Day 13 versus day 7 proteins made by healthy human alveolar type 2 cells in decellularized lung slices

Type 2 alveolar epithelial cells from healthy human lungs were seeded into decellularized human lung slices and grown in medium containing heavy-isotope lysine and arginine, so that the proteins they synthesized could be told apart from the scaffold. Cell-made proteins were compared between day 7 and day 13 of untreated culture.

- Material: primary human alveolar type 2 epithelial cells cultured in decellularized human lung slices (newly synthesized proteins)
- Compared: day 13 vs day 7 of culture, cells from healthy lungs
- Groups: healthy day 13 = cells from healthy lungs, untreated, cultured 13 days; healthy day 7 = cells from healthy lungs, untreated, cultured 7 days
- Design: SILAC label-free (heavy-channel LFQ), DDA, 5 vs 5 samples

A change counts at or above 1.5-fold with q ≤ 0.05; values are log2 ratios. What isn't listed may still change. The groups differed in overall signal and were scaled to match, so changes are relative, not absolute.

Of 2513 proteins compared, 10 were higher and 5 lower in “healthy day 13” than in “healthy day 7”.

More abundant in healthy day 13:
SERPINB5 [P36952]: +3.0; LGALS7 [P47929]: +2.5; ALDH4A1 [P30038]: +1.7; HDHD3 [Q9BSH5]: +1.4; GM2A [P17900]: +1.4; S100A14 [Q9HCY8]: +1.1; HSPB1 [P04792]: +0.9; CKMT1A [P12532]: +0.8; GLUD1/GLUD2 [P00367]: +0.8; PRDX5 [P30044]: +0.7.

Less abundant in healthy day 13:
PCNA [P12004]: -1.8; FTH1 [P02794]: -1.4; PDAP1 [Q13442]: -1.0; RPL21 [P46778]: -1.0; PTGES3 [Q15185]: -0.7.

Fifteen of 2513 tested proteins pass the test for a difference between the two days. PCNA, a marker of DNA replication, is lower at day 13, which fits slowing proliferation. Serpin B5 and galectin-7, proteins usually associated with stratified or basal-like epithelia, rise by day 13.